**Decr2 – Peroxisomal 2,4-dienoyl-CoA reductase [(3E)-enoyl-CoA-producing] in Rattus norvegicus**

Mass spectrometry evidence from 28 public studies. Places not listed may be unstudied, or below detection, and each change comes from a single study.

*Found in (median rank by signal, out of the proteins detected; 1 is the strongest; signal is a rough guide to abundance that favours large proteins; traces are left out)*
kidney tubules	rank 560 of 5900 (1 study)
kidney	rank 490 of 4000 (6 studies, 320 to 640)
glomerulus	rank 920 of 6200 (1 study)
PC12 cells	rank 760 of 3600 (1 study)
liver	rank 810 of 3300 (13 studies, middle half 580 to 950)
primary hepatocytes	rank 820 of 2200 (1 study)
INS-1E cells	rank 2700 of 10000 (1 study)
trigeminal ganglion	rank 2800 of 4800 (1 study)
prostate	rank 2500 of 3900 (1 study)
NR8383 cells	rank 3700 of 6000 (1 study)
neurointermediate lobe of pituitary	rank 4400 of 7800 (1 study)
spinal cord	rank 4000 of 6200 (3 studies, 3200 to 4200)
heart	rank 4400 of 6700 (1 study)

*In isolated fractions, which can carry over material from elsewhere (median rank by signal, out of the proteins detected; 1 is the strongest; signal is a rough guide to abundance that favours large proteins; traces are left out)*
outer renal cortex, depleted of abundant proteins	rank 300 of 1500 (1 study)
juxtamedullary renal cortex, depleted of abundant proteins	rank 320 of 1500 (1 study)
INS-1E cells, membranes	rank 1200 of 9300 (1 study)

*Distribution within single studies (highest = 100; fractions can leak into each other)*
kidney 100, liver 49, lung 2, testis 1
kidney 100, lung 2, testis 2
fractions of INS-1E cells: membranes 100, whole 37, nucleus 14, cytoplasm 1

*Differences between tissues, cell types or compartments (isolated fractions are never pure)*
Rattus norvegicus; brain vs liver: quantified only in liver (n=3)
Rattus norvegicus INS-1E cells; cytoplasm vs total lysate: 37× lower (n=3)
Rattus norvegicus INS-1E cells; membrane fraction vs total lysate: 2.2× higher (n=3)
Rattus norvegicus INS-1E cells; nucleus vs total lysate: 2.6× lower (n=3)
Rattus norvegicus; kidney vs lung: 46× higher (n=8, technical repeats)
Rattus norvegicus; kidney vs liver: 1.9× higher (n=3)
Rattus norvegicus; tubules vs glomeruli, after ex vivo perifusion: 2.7× higher (n=3)
Rattus norvegicus; lung vs kidney: 45× lower (n=4)
Rattus norvegicus; testis vs liver, both fresh frozen: 17× lower (n=4)
Rattus norvegicus; testis vs kidney: 64× lower (n=4)
Rattus norvegicus; testis vs liver: quantified only in liver (n=3)